Title: Bacillus subtilis glmU, Bifunctional protein GlmU

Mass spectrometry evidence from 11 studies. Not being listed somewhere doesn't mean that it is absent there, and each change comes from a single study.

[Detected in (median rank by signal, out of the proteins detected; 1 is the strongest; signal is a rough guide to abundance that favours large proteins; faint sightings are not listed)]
* pellicle biofilm	#440 of 2500 (1 study)
* cultured cells	#400 of 1600 (7 studies, 220 to 650)
* spores and germinating cells	#570 of 1500 (1 study)
* spores	#710 of 1500 (2 studies, 680 to 740)

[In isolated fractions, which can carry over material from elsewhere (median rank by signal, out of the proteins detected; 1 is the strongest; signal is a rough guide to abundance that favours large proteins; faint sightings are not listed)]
* cultured cells, soluble fraction	#320 of 1700 (1 study)

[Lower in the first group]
* 3% ethanol (60 min) vs untreated, in stressosome deletion strain, in Bacillus subtilis PY79 cells with clean deletion of rsbRA-rsbS and all other stressosome components: 1.7-fold (n=3)
* 3% ethanol (60 min) vs untreated, in rsbRA/rsbS stop-codon strain, in Bacillus subtilis PY79 cells with stop codons in rsbRA and rsbS and deletion of other stressosome components: 1.6-fold (n=3)
* transition phase vs late exponential phase, wild type, in Bacillus subtilis 168 cells grown in LB: 1.6-fold (n=4)
* ymcA deletion vs wild type, late exponential phase, in Bacillus subtilis 168 cells grown in LB: 1.6-fold (n=4)
* ymcA deletion vs (p)ppGpp0 parent, late exponential phase, in Bacillus subtilis 168 cells grown in LB: 1.6-fold (n=4)